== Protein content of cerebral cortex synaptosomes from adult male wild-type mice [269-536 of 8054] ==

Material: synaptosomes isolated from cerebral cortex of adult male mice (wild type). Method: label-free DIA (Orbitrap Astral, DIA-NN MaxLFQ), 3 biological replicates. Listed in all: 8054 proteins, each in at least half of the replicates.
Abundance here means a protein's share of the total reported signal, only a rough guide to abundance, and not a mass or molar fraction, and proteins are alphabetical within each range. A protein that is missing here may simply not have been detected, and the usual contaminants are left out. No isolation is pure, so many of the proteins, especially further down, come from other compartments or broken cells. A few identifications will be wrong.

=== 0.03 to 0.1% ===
Aak1 (AP2-associated protein kinase 1) [Q3UHJ0]: known location: cell membrane and membrane; Acot7 (Cytosolic acyl coenzyme A thioester hydrolase) [Q91V12]: known location: cytoplasm and cytosol; Acsl6 (Long-chain-fatty-acid--CoA ligase 6) [Q91WC3]: known location: mitochondrion and peroxisome; Actn1 (Alpha-actinin-1) [Q7TPR4]: known location: cytoplasm and cytoskeleton; Actr1a (Alpha-centractin) [P61164]: known location: cytoplasm and cytoskeleton; Actr1b (Beta-centractin) [Q8R5C5]: known location: cytoplasm and cytoskeleton; Actr2 (Actin-related protein 2) [P61161]: known location: cytoplasm and cytoskeleton; Actr3 (Actin-related protein 3) [Q99JY9]: known location: cytoplasm and cytoskeleton; Adam22 (Disintegrin and metalloproteinase domain-containing protein 22) [Q9R1V6]: known location: cell membrane and cell projection; Add2 (Beta-adducin) [Q9QYB8]: known location: cytoplasm and cytoskeleton; Agk (Acylglycerol kinase, mitochondrial) [Q9ESW4]: known location: mitochondrion.
Ak1 (Adenylate kinase isoenzyme 1) [Q9R0Y5]: known location: cytoplasm; Akr1a1 (Aldo-keto reductase family 1 member A1) [Q9JII6]: known location: cytoplasm and cytosol; Alb (Albumin) [P07724]: known location: secreted; Aldh5a1 (Succinate-semialdehyde dehydrogenase, mitochondrial) [Q8BWF0]: known location: mitochondrion; Aldh6a1 (Methylmalonate-semialdehyde/malonate-semialdehyde dehydrogenase [acylating], mitochondrial) [Q9EQ20]: known location: mitochondrion; Aldh7a1 (Alpha-aminoadipic semialdehyde dehydrogenase) [Q9DBF1]: known location: cytoplasm and cytosol; Amph (Amphiphysin) [Q7TQF7]: known location: cytoplasmic vesicle and secretory vesicle; Anxa6 (Annexin A6) [P14824]: known location: cytoplasm and melanosome; Ap1b1 (AP-1 complex subunit beta-1) [O35643]: known location: cytoplasmic vesicle and clathrin-coated vesicle membrane; Ap2s1 (AP-2 complex subunit sigma) [P62743]: known location: cell membrane and membrane; Aqp4 (Aquaporin-4) [P55088]: known location: cell membrane and basolateral cell membrane.
Arl8a (ADP-ribosylation factor-like protein 8A) [Q8VEH3]: known location: late endosome membrane and lysosome; Arpc1a (Actin-related protein 2/3 complex subunit 1A) [Q9R0Q6]: known location: cytoplasm and cytoskeleton; Arpc2 (Actin-related protein 2/3 complex subunit 2) [Q9CVB6]: known location: cytoplasm and cytoskeleton; Arpc3 (Actin-related protein 2/3 complex subunit 3) [Q9JM76]: known location: cytoplasm and cytoskeleton; Arpc4 (Actin-related protein 2/3 complex subunit 4) [P59999]: known location: cytoplasm and cytoskeleton; Atl1 (Atlastin-1) [Q8BH66]: known location: endoplasmic reticulum and Golgi; Atp2a2 (Sarcoplasmic/endoplasmic reticulum calcium ATPase 2) [O55143]: known location: endoplasmic reticulum and sarcoplasmic reticulum membrane; Atp2b4 (Plasma membrane calcium-transporting ATPase 4) [Q6Q477]: known location: membrane and cell projection; Atp5f1e (ATP synthase F(1) complex subunit epsilon, mitochondrial) [P56382]: known location: mitochondrion; Atp5me (ATP synthase F(0) complex subunit e, mitochondrial) [Q06185]: known location: mitochondrion; Atp5mj (ATP synthase F(0) complex subunit j, mitochondrial) [P56379]: known location: mitochondrion.
Atp5mk (ATP synthase F(0) complex subunit k, mitochondrial) [Q78IK2]: known location: mitochondrion; Atp6ap1 (V-type proton ATPase subunit S1) [Q9R1Q9]: known location: endoplasmic reticulum and cytoplasmic vesicle; Atp6v1c1 (V-type proton ATPase subunit C 1) [Q9Z1G3]: known location: cytoplasmic vesicle and secretory vesicle; Atp6v1d (V-type proton ATPase subunit D) [P57746]: known location: membrane and cytoplasmic vesicle; Atp6v1g2 (V-type proton ATPase subunit G 2) [Q9WTT4]: known location: melanosome and cytoplasmic vesicle; Bdh1 (D-beta-hydroxybutyrate dehydrogenase, mitochondrial) [Q80XN0]: known location: mitochondrion; Bin1 (Myc box-dependent-interacting protein 1) [O08539]: known location: nucleus and cytoplasm; Bsg (Basigin) [P18572]: known location: cell membrane and photoreceptor inner segment; C1qbp (Complement component 1 Q subcomponent-binding protein, mitochondrial) [O35658]: known location: mitochondrion and nucleus; Cadm2 (Cell adhesion molecule 2) [Q8BLQ9]: known location: cell membrane and synapse; Cadps (Calcium-dependent secretion activator 1) [Q80TJ1]: known location: synapse and cytoplasmic vesicle.
Calb1 (Calbindin) [P12658]; Calb2 (Calretinin) [Q08331]: known location: synapse and cell projection; Calm1/Calm2/Calm3 (Calmodulin-1) [P0DP26]: known location: cytoplasm and cytoskeleton; Calr (Calreticulin) [P14211]: known location: endoplasmic reticulum and cytoplasm; Cand1 (Cullin-associated NEDD8-dissociated protein 1) [Q6ZQ38]: known location: cytoplasm and nucleus; Canx (Calnexin) [P35564]: known location: endoplasmic reticulum and mitochondrion; Cap2 (Adenylyl cyclase-associated protein 2) [Q9CYT6]: known location: cell membrane; Capza2 (F-actin-capping protein subunit alpha-2) [P47754]; Capzb (F-actin-capping protein subunit beta) [P47757]: known location: cytoplasm and cytoskeleton; Cct6a (T-complex protein 1 subunit zeta) [P80317]: known location: cytoplasm; Cd47 (Leukocyte surface antigen CD47) [Q61735]: known location: cell membrane.
Cdc42 (Cell division control protein 42 homolog) [P60766]: known location: cell membrane and midbody; Cisd1 (CDGSH iron-sulfur domain-containing protein 1) [Q91WS0]: known location: mitochondrion; Clta (Clathrin light chain A) [O08585]: known location: cytoplasmic vesicle membrane and membrane; Cnrip1 (CB1 cannabinoid receptor-interacting protein 1) [Q5M8N0]; Coro1a (Coronin-1A) [O89053]: known location: cytoplasm and cytoskeleton; Cox5a (Cytochrome c oxidase subunit 5A, mitochondrial) [P12787]: known location: mitochondrion; Cox5b (Cytochrome c oxidase subunit 5B, mitochondrial) [P19536]: known location: mitochondrion; Cox6a1 (Cytochrome c oxidase subunit 6A1, mitochondrial) [P43024]: known location: mitochondrion; Cox6b1 (Cytochrome c oxidase subunit 6B1) [P56391]: known location: mitochondrion; Cox7b (Cytochrome c oxidase subunit 7B, mitochondrial) [P56393]: known location: mitochondrion; Csrp1 (Cysteine and glycine-rich protein 1) [P97315]: known location: nucleus.
Ctbp1 (C-terminal-binding protein 1) [O88712]: known location: cytoplasm and nucleus; Ctnnd2 (Catenin delta-2) [O35927]: known location: nucleus and cell junction; Ctsb (Cathepsin B) [P10605]: known location: lysosome and melanosome; Ctsd (Cathepsin D) [P18242]: known location: lysosome and melanosome; Cyb5b (Cytochrome b5 type B) [Q9CQX2]: known location: mitochondrion; Cyfip2 (Cytoplasmic FMR1-interacting protein 2) [Q5SQX6]: known location: cytoplasm and nucleus; Cyrib (CYFIP-related Rac1 interactor B) [Q921M7]: known location: membrane and mitochondrion; Dbn1 (Drebrin) [Q9QXS6]: known location: cytoplasm and cell projection; Ddah1 (N(G),N(G)-dimethylarginine dimethylaminohydrolase 1) [Q9CWS0]; Dlg2 (Disks large homolog 2) [Q91XM9]: known location: cell membrane and postsynaptic density; Dlg4 (Disks large homolog 4) [Q62108]: known location: cell membrane and postsynaptic density.
Dnm1l (Dynamin-1-like protein) [Q8K1M6]: known location: cytoplasm and cytosol; Dnm2 (Dynamin-2) [P39054]: known location: cytoplasm and cytoskeleton; Dync1h1 (Cytoplasmic dynein 1 heavy chain 1) [Q9JHU4]: known location: cytoplasm and cytoskeleton; Dynll1 (Dynein light chain 1, cytoplasmic) [P63168]: known location: cytoplasm and cytoskeleton; Eef1g (Elongation factor 1-gamma) [Q9D8N0]; Eef2 (Elongation factor 2) [P58252]: known location: cytoplasm and nucleus; Eno3 (Beta-enolase) [P21550]: known location: cytoplasm; Epb41l2 (Band 4.1-like protein 2) [O70318]: known location: cytoplasm and cytoskeleton; Epb41l3 (Band 4.1-like protein 3) [Q9WV92]: known location: cytoplasm and cytoskeleton; Epdr1 (Mammalian ependymin-related protein 1) [Q99M71]: known location: lysosome and secreted; Erc1 (ELKS/Rab6-interacting/CAST family member 1) [Q99MI1]: known location: cytoplasm and cytoskeleton.
Esd (S-formylglutathione hydrolase) [Q9R0P3]: known location: cytoplasm and cytoplasmic vesicle; Exoc5 (Exocyst complex component 5) [Q3TPX4]: known location: cytoplasm and midbody; Fabp3 (Fatty acid-binding protein, heart) [P11404]: known location: cytoplasm; Fkbp1a (Peptidyl-prolyl cis-trans isomerase FKBP1A) [P26883]: known location: cytoplasm and cytosol; Fth1 (Ferritin heavy chain) [P09528]: known location: cytoplasm and cytoplasmic vesicle; Gad2 (Glutamate decarboxylase 2) [P48320]: known location: cytoplasm and cytosol; Gap43 (Neuromodulin) [P06837]: known location: cell membrane and cell projection; Gda (Guanine deaminase) [Q9R111]; Gna11 (Guanine nucleotide-binding protein subunit alpha-11) [P21278]: known location: cell membrane and cytoplasm; Gnai2 (Guanine nucleotide-binding protein G(i) subunit alpha-2) [P08752]: known location: cytoplasm and cytoskeleton; Gnaq (Guanine nucleotide-binding protein G(q) subunit alpha) [P21279]: known location: cell membrane and Golgi.
Gnaz (Guanine nucleotide-binding protein G(z) subunit alpha) [O70443]: known location: membrane; Gnb2 (Guanine nucleotide-binding protein G(I)/G(S)/G(T) subunit beta-2) [P62880]: known location: cytoplasm and perinuclear region; Gpd1l (Glycerol-3-phosphate dehydrogenase 1-like protein) [Q3ULJ0]: known location: cytoplasm; H2bc23; H3c1 (Histone H3.1) [P68433]: known location: nucleus and chromosome; H4c1 (Histone H4) [P62806]: known location: nucleus and chromosome; Hba-a1; Hectd4; Hexb (Beta-hexosaminidase subunit beta) [P20060]: known location: lysosome and cytoplasmic vesicle; Hint1 (Adenosine 5'-monophosphoramidase HINT1) [P70349]: known location: cytoplasm and nucleus; Homer1 (Homer protein homolog 1) [Q9Z2Y3]: known location: cytoplasm and postsynaptic density.
Hpca (Neuron-specific calcium-binding protein hippocalcin) [P84075]: known location: cytoplasm and cytosol; Hpcal4 (Hippocalcin-like protein 4) [Q8BGZ1]; Hspa12a (Heat shock 70 kDa protein 12A) [Q8K0U4]: known location: cytoplasm and nucleus; Hspa5 (Endoplasmic reticulum chaperone BiP) [P20029]: known location: endoplasmic reticulum and melanosome; Hspa9 (Stress-70 protein, mitochondrial) [P38647]: known location: mitochondrion and nucleus; Hsph1 (Heat shock protein 105 kDa) [Q61699]: known location: cytoplasm and nucleus; Ide (Insulin-degrading enzyme) [Q9JHR7]: known location: cytoplasm and cytosol; Igsf8 (Immunoglobulin superfamily member 8) [Q8R366]: known location: cell membrane; Immt (MICOS complex subunit Mic60) [Q8CAQ8]: known location: mitochondrion; Ina (Alpha-internexin) [P46660]; Kmt2a (Histone-lysine N-methyltransferase 2A) [P55200]: known location: nucleus.
Kras (GTPase KRas) [P32883]: known location: cell membrane and endomembrane system; Lancl2 (LanC-like protein 2) [Q9JJK2]: known location: nucleus and cytoplasm; Lgi1 (Leucine-rich glioma-inactivated protein 1) [Q9JIA1]: known location: secreted and synapse; Lin7c (Protein lin-7 homolog C) [O88952]: known location: cell membrane and basolateral cell membrane; Ly6h (Lymphocyte antigen 6H) [Q9WUC3]: known location: cell membrane; Mag (Myelin-associated glycoprotein) [P20917]: known location: cell membrane and membrane raft; Mal2 (Protein MAL2) [Q8BI08]: known location: cell membrane and apical cell membrane; Map1a (Microtubule-associated protein 1A) [Q9QYR6]: known location: cytoplasm and cytoskeleton; Map2 (Microtubule-associated protein 2) [P20357]: known location: cytoplasm and cytoskeleton; Map2k1 (Dual specificity mitogen-activated protein kinase kinase 1) [P31938]: known location: cytoplasm and cytoskeleton; Mapk1 (Mitogen-activated protein kinase 1) [P63085]: known location: cytoplasm and cytoskeleton.
Mapre2 (Microtubule-associated protein RP/EB family member 2) [Q8R001]: known location: cytoplasm and cytoskeleton; Mapre3 (Microtubule-associated protein RP/EB family member 3) [Q6PER3]: known location: cytoplasm and cytoskeleton; Mark2 (Serine/threonine-protein kinase MARK2) [Q05512]: known location: cell membrane and lateral cell membrane; Me3 (NADP-dependent malic enzyme, mitochondrial) [Q8BMF3]: known location: mitochondrion; Mgst3 (Glutathione S-transferase 3, mitochondrial) [Q9CPU4]: known location: mitochondrion; Mif (Macrophage migration inhibitory factor) [P34884]: known location: secreted and cytoplasm; Mpc2 (Mitochondrial pyruvate carrier 2) [Q9D023]: known location: mitochondrion; Mtch2 (Mitochondrial carrier homolog 2) [Q791V5]: known location: mitochondrion; Mtco1 (Cytochrome c oxidase subunit 1) [P00397]: known location: mitochondrion; Myo5a (Unconventional myosin-Va) [Q99104]; Ncald (Neurocalcin-delta) [Q91X97].
Ncdn (Neurochondrin) [Q9Z0E0]: known location: cytoplasm and cytosol; Ndufa12 (NADH dehydrogenase [ubiquinone] 1 alpha subcomplex subunit 12) [Q7TMF3]: known location: mitochondrion; Ndufa13 (NADH dehydrogenase [ubiquinone] 1 alpha subcomplex subunit 13) [Q9ERS2]: known location: mitochondrion and nucleus; Ndufa6 (NADH dehydrogenase [ubiquinone] 1 alpha subcomplex subunit 6) [Q9CQZ5]: known location: mitochondrion; Ndufb10 (NADH dehydrogenase [ubiquinone] 1 beta subcomplex subunit 10) [Q9DCS9]: known location: mitochondrion; Ndufb11 (NADH dehydrogenase [ubiquinone] 1 beta subcomplex subunit 11, mitochondrial) [O09111]: known location: mitochondrion; Ndufb3 (NADH dehydrogenase [ubiquinone] 1 beta subcomplex subunit 3) [Q9CQZ6]: known location: mitochondrion; Ndufb4 (NADH dehydrogenase [ubiquinone] 1 beta subcomplex subunit 4) [Q9CQC7]: known location: mitochondrion; Ndufs4 (NADH dehydrogenase [ubiquinone] iron-sulfur protein 4, mitochondrial) [Q9CXZ1]: known location: mitochondrion; Ndufs7 (NADH dehydrogenase [ubiquinone] iron-sulfur protein 7, mitochondrial) [Q9DC70]: known location: mitochondrion; Ndufv2 (NADH dehydrogenase [ubiquinone] flavoprotein 2, mitochondrial) [Q9D6J6]: known location: mitochondrion.
Nipsnap1 (Protein NipSnap homolog 1) [O55125]: known location: mitochondrion; Nipsnap2 (Protein NipSnap homolog 2) [O55126]: known location: mitochondrion and cytoplasm; Ogdhl; Omg (Oligodendrocyte-myelin glycoprotein) [Q63912]: known location: cell membrane; Opa1 (Dynamin-like GTPase OPA1, mitochondrial) [P58281]: known location: mitochondrion; Opcml; Otub1 (Ubiquitin thioesterase OTUB1) [Q7TQI3]: known location: cytoplasm; Pafah1b2 (Platelet-activating factor acetylhydrolase IB subunit alpha2) [Q61206]: known location: cytoplasm; Palm (Paralemmin-1) [Q9Z0P4]: known location: cell membrane and cell projection; Park7 (Parkinson disease protein 7 homolog) [Q99LX0]: known location: cell membrane and cytoplasm; Pc (Pyruvate carboxylase, mitochondrial) [Q05920]: known location: mitochondrion.
Pde2a (cGMP-dependent 3',5'-cyclic phosphodiesterase) [Q922S4]: known location: cytoplasm and mitochondrion; Pdia3 (Protein disulfide-isomerase A3) [P27773]: known location: endoplasmic reticulum and melanosome; Pdxk (Pyridoxal kinase) [Q8K183]: known location: cytoplasm and cytosol; Pfkl (ATP-dependent 6-phosphofructokinase, liver type) [P12382]: known location: cytoplasm; Pfn1 (Profilin-1) [P62962]: known location: cytoplasm and cytoskeleton; Phb1 (Prohibitin 1) [P67778]: known location: mitochondrion and nucleus; Phf24 (PHD finger protein 24) [Q80TL4]; Phyhip (Phytanoyl-CoA hydroxylase-interacting protein) [Q8K0S0]; Phyhipl (Phytanoyl-CoA hydroxylase-interacting protein-like) [Q8BGT8]; Pi4ka (Phosphatidylinositol 4-kinase alpha) [E9Q3L2]: known location: cytoplasm and cell membrane; Pitpna (Phosphatidylinositol transfer protein alpha isoform) [P53810]: known location: cytoplasm and nucleus.
Plcb1 (1-phosphatidylinositol 4,5-bisphosphate phosphodiesterase beta-1) [Q9Z1B3]: known location: nucleus and cytoplasm; Ppp2ca (Serine/threonine-protein phosphatase 2A catalytic subunit alpha isoform) [P63330]: known location: cytoplasm and nucleus; Ppp3r1 (Calcineurin subunit B type 1) [Q63810]: known location: cytoplasm and cytosol; Prkaca (cAMP-dependent protein kinase catalytic subunit alpha) [P05132]: known location: cytoplasm and cell membrane; Prkacb (cAMP-dependent protein kinase catalytic subunit beta) [P68181]: known location: cytoplasm and cell membrane; Prkcb (Protein kinase C beta type) [P68404]: known location: cytoplasm and nucleus; Prkcg (Protein kinase C gamma type) [P63318]: known location: cytoplasm and perinuclear region; Prnp (Major prion protein) [P04925]: known location: cell membrane and Golgi; Prrt2 (Proline-rich transmembrane protein 2) [E9PUL5]: known location: cell membrane and presynaptic cell membrane; Psd3 (PH and SEC7 domain-containing protein 3) [Q2PFD7]: known location: cell membrane and cell projection; Psma4 (Proteasome subunit alpha type-4) [Q9R1P0]: known location: cytoplasm and nucleus.
Ptprd (Receptor-type tyrosine-protein phosphatase delta) [Q64487]: known location: membrane; Ptprz1 (Receptor-type tyrosine-protein phosphatase zeta) [B9EKR1]: known location: cell membrane and secreted; Pura (Transcriptional activator protein Pur-alpha) [P42669]: known location: nucleus; Qdpr (Dihydropteridine reductase) [Q8BVI4]; Rab11b (Ras-related protein Rab-11B) [P46638]: known location: recycling endosome membrane and cytoplasmic vesicle; Rab12 (Ras-related protein Rab-12) [P35283]: known location: recycling endosome membrane and lysosome; Rab14 (Ras-related protein Rab-14) [Q91V41]: known location: recycling endosome and early endosome membrane; Rab2a (Ras-related protein Rab-2A) [P53994]: known location: endoplasmic reticulum and melanosome; Rab6a (Ras-related protein Rab-6A) [P35279]: known location: Golgi and cytoplasmic vesicle; Rab7a (Ras-related protein Rab-7a) [P51150]: known location: cytoplasmic vesicle and phagosome membrane; Rala (Ras-related protein Ral-A) [P63321]: known location: cell membrane and cleavage furrow.
Ran (GTP-binding nuclear protein Ran) [P62827]: known location: nucleus and cytoplasm; Rap1b (Ras-related protein Rap-1b) [Q99JI6]: known location: cell membrane and cytoplasm; Rap1gds1 (Rap1 GTPase-GDP dissociation stimulator 1) [E9Q912]: known location: cytoplasm and cytosol; Rap2a (Ras-related protein Rap-2a) [Q80ZJ1]: known location: midbody and cell projection; Reep5 (Receptor expression-enhancing protein 5) [Q60870]: known location: endoplasmic reticulum and sarcoplasmic reticulum membrane; Rhoa (Transforming protein RhoA) [Q9QUI0]: known location: cell membrane and cytoplasm; Rph3a (Rabphilin-3A) [P47708]: known location: cytoplasmic vesicle and secretory vesicle; Rpl13 (Large ribosomal subunit protein eL13) [P47963]: known location: cytoplasm; Rpl15 (Large ribosomal subunit protein eL15) [Q9CZM2]: known location: cytoplasm; Rtn4 (Reticulon-4) [Q99P72]: known location: endoplasmic reticulum and cell membrane; Scamp1 (Secretory carrier-associated membrane protein 1) [Q8K021]: known location: Golgi and recycling endosome membrane.
Sdha (Succinate dehydrogenase [ubiquinone] flavoprotein subunit, mitochondrial) [Q8K2B3]: known location: mitochondrion; Sdhb (Succinate dehydrogenase [ubiquinone] iron-sulfur subunit, mitochondrial) [Q9CQA3]: known location: mitochondrion; Sfxn3 (Sideroflexin-3) [Q91V61]: known location: mitochondrion; Sfxn5 (Sideroflexin-5) [Q925N0]: known location: mitochondrion; Shank1 (SH3 and multiple ankyrin repeat domains protein 1) [D3YZU1]: known location: cytoplasm and synapse; Sirt2 (NAD-dependent protein deacetylase sirtuin-2) [Q8VDQ8]: known location: nucleus and cytoplasm; Slc25a23 (Mitochondrial adenyl nucleotide antiporter SLC25A23) [Q6GQS1]: known location: mitochondrion; Slc2a3 (Solute carrier family 2, facilitated glucose transporter member 3) [P32037]: known location: cell membrane and perikaryon; Slc3a2 (Amino acid transporter heavy chain SLC3A2) [P10852]: known location: apical cell membrane and cell membrane; Slc4a10 (Sodium-driven chloride bicarbonate exchanger) [Q5DTL9]: known location: basolateral cell membrane and apical cell membrane; Slc4a4 (Electrogenic sodium bicarbonate cotransporter 1) [O88343]: known location: basolateral cell membrane and cell membrane.
Slc6a11 (Sodium- and chloride-dependent GABA transporter 3) [P31650]: known location: cell membrane; Sncb (Beta-synuclein) [Q91ZZ3]: known location: cytoplasm; Sptbn2; Srcin1 (SRC kinase signaling inhibitor 1) [Q9QWI6]: known location: cytoplasm and cytoskeleton; Stip1 (Stress-induced-phosphoprotein 1) [Q60864]: known location: cytoplasm and nucleus; Synpo (Synaptopodin) [Q8CC35]: known location: cytoplasm and cytoskeleton; Tagln3 (Transgelin-3) [Q9R1Q8]; Tkt (Transketolase) [P40142]; Tomm70 (Mitochondrial import receptor subunit TOM70) [Q9CZW5]: known location: mitochondrion; Tspan7 (Tetraspanin-7) [Q62283]: known location: membrane; Ttyh1 (Protein tweety homolog 1) [Q9D3A9]: known location: cell membrane.
Tubal3 (Tubulin alpha chain-like 3) [Q3UX10]: known location: cytoplasm and cytoskeleton; Tubb2b (Tubulin beta-2B chain) [Q9CWF2]: known location: cytoplasm and cytoskeleton; Uba1 (Ubiquitin-like modifier-activating enzyme 1) [Q02053]: known location: cytoplasm and mitochondrion; Ube2n (Ubiquitin-conjugating enzyme E2 N) [P61089]: known location: nucleus and cytoplasm; Ube2v2 (Ubiquitin-conjugating enzyme E2 variant 2) [Q9D2M8]; Uqcr10 (Cytochrome b-c1 complex subunit 9) [Q8R1I1]: known location: mitochondrion; Vapa (Vesicle-associated membrane protein-associated protein A) [Q9WV55]: known location: endoplasmic reticulum and cell membrane; Vcam1 (Vascular cell adhesion protein 1) [P29533]: known location: cell membrane and secreted; Wasf1 (Actin-binding protein WASF1) [Q8R5H6]: known location: cytoplasm and cytoskeleton.

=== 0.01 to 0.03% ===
Aldh2 (Aldehyde dehydrogenase, mitochondrial) [P47738]: known location: mitochondrion; Arhgap21 (Rho GTPase-activating protein 21) [Q6DFV3]: known location: Golgi and cell junction; Auh (Methylglutaconyl-CoA hydratase, mitochondrial) [Q9JLZ3]: known location: mitochondrion; Cct4 (T-complex protein 1 subunit delta) [P80315]: known location: cytoplasm and melanosome; Coro1c (Coronin-1C) [Q9WUM4]: known location: cell membrane and cell projection; Crym (Ketimine reductase mu-crystallin) [O54983]: known location: cytoplasm; Dpp6 (A-type potassium channel modulatory protein DPP6) [Q9Z218]: known location: cell membrane; Echs1 (Enoyl-CoA hydratase, mitochondrial) [Q8BH95]: known location: mitochondrion; Efhd2 (EF-hand domain-containing protein D2) [Q9D8Y0]: known location: membrane raft; Eif4a2 (Eukaryotic initiation factor 4A-II) [P10630]; Epb41l1 (Band 4.1-like protein 1) [Q9Z2H5]: known location: cytoplasm and cytoskeleton; Gltp (Glycolipid transfer protein) [Q9JL62]: known location: cytoplasm; Gng2 (Guanine nucleotide-binding protein G(I)/G(S)/G(O) subunit gamma-2) [P63213]: known location: cell membrane; Mtx2 (Metaxin-2) [O88441]: known location: mitochondrion; Ndufb5 (NADH dehydrogenase [ubiquinone] 1 beta subcomplex subunit 5, mitochondrial) [Q9CQH3]: known location: mitochondrion; Ndufb8 (NADH dehydrogenase [ubiquinone] 1 beta subcomplex subunit 8, mitochondrial) [Q9D6J5]: known location: mitochondrion; Ndufc2 (NADH dehydrogenase [ubiquinone] 1 subunit C2) [Q9CQ54]: known location: mitochondrion; Nme1nme2; Pafah1b1 (Platelet-activating factor acetylhydrolase IB subunit beta) [P63005]: known location: cytoplasm and cytoskeleton; Pcmt1 (Protein-L-isoaspartate(D-aspartate) O-methyltransferase) [P23506]: known location: cytoplasm and cytosol; Phgdh (D-3-phosphoglycerate dehydrogenase) [Q61753]; Ppp1cc (Serine/threonine-protein phosphatase PP1-gamma catalytic subunit) [P63087]: known location: cytoplasm and nucleus; Rogdi (Protein rogdi homolog) [Q3TDK6]: known location: nucleus and presynapse; Rpl4 (Large ribosomal subunit protein uL4) [Q9D8E6]: known location: cytoplasm; Rps10 (Small ribosomal subunit protein eS10) [P63325]: known location: cytoplasm and nucleus; Rps7 (Small ribosomal subunit protein eS7) [P62082]: known location: cytoplasm and cytoskeleton; Txn (Thioredoxin) [P10639]: known location: nucleus and cytoplasm; Vapb (Vesicle-associated membrane protein-associated protein B) [Q9QY76]: known location: endoplasmic reticulum.